Bacillus subtilis hutU (Urocanate hydratase)

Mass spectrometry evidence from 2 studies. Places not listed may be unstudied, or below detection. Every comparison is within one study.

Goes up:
• Bacillus subtilis 168 cells grown in LB | transition phase vs late exponential phase, wild type | 2.8× (n=4)
• Bacillus subtilis 168 cells grown in LB | ymcA deletion vs wild type, late exponential phase | 2.1× (n=4)
• pellicle biofilm of Bacillus subtilis NCIB 3610 | 20 h vs 8 h of biofilm growth | 1.6× (n=3)
• pellicle biofilm of Bacillus subtilis NCIB 3610 | 32 h vs 8 h of biofilm growth | 2.3× (n=3)

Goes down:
• Bacillus subtilis cultures grown in LB medium at 37 °C | 60 min at 54 °C vs before heat shock, wild type | 2.7× (n=3)
• Bacillus subtilis cultures grown in LB medium at 37 °C | 30 min at 54 °C vs before heat shock, ymcA deletion | 2.7× (n=3)
• Bacillus subtilis cultures grown in LB medium at 37 °C | 60 min at 54 °C vs before heat shock, ymcA deletion | 3.9× (n=3)